**mnaT, L-amino acid N-acyltransferase in Pseudomonas putida [Q88DH9]**

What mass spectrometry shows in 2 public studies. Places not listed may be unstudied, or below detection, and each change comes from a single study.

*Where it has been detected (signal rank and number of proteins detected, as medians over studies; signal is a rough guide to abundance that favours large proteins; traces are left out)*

- cultured cells	#1200 of 2800 (2 studies, 1200 to 1300)

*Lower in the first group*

- Pseudomonas putida KT2440 cells | 0.5 uM PQQ vs DMSO, start-phase culture | 1.7x (n=4)
- Pseudomonas putida KT2440 cells | 50 uM PQQ vs DMSO, start-phase culture | 1.7x (n=4)